**Pabpn1 protein (pabpn1) in Danio rerio**

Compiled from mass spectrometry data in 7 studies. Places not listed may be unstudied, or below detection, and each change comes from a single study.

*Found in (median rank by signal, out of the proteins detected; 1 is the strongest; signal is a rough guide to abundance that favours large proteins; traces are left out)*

PAC2 cells; no. 800 of 6400 (1 study)
endothelial cells; no. 690 of 2000 (1 study)
liver; no. 1300 of 5200 (1 study)
larval trunk; no. 1700 of 5700 (1 study)
atrium; no. 1800 of 5300 (1 study)
embryo; no. 1700 of 3800 (1 study)
eye; no. 1600 of 2700 (1 study)
ventricle; no. 2500 of 5000 (1 study)